## Neurospora crassa Uncharacterized protein (NCU03083)

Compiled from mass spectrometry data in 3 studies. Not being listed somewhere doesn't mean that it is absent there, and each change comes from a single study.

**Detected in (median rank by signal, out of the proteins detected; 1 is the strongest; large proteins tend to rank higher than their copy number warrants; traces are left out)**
* mycelium  #1800 of 3600 (1 study)
* cultured cells  #1800 of 3200 (2 studies, 1700 to 1900)
* conidia  #2000 of 3600 (1 study)